HYM1 (Protein HYM1) in Saccharomyces cerevisiae

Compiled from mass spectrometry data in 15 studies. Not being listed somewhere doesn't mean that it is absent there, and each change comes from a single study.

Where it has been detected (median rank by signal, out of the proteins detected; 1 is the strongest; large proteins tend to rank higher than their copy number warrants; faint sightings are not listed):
cultured cells | #2500 of 4000 (10 studies, middle half 2100 to 2700)

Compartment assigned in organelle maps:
cytosol | yeast cells

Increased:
10 h vs 0 h in sporulation medium [diploid SK1 budding yeast cells]: 2× (n=3)
2 h glycerol at 37°C vs glucose, wild type [Saccharomyces cerevisiae BY4741 cells]: 1.9× (n=4)
oleate vs glucose as carbon source [whole cells of Saccharomyces cerevisiae strain BY4741]: 2.2× (n=4)
prior heat shock vs no heat shock, 1 h glucose starvation with antimycin A [haploid Saccharomyces cerevisiae cells grown in SCD medium]: 1.6× (n=4)

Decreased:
Zeocin vs untreated, in wild-type cells [whole-cell extract of alpha-factor G1-arrested Saccharomyces cerevisiae cells]: 1.3× (n=3)
Zeocin vs untreated, in arp8 deletion cells [whole-cell extract of alpha-factor G1-arrested Saccharomyces cerevisiae cells]: 1.3× (n=3)
ndt80 deletion vs wild type, both at 10 h in sporulation medium [diploid SK1 budding yeast cells]: 2.4× (n=3)

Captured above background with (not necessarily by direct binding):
UV-crosslinked photoreactive cholesterol pull-down vs non-crosslinked control [cytosol fraction of Saccharomyces cerevisiae enriched for sterol-binding proteins, captured with photoreactive clickable cholesterol]: 6× (n=4)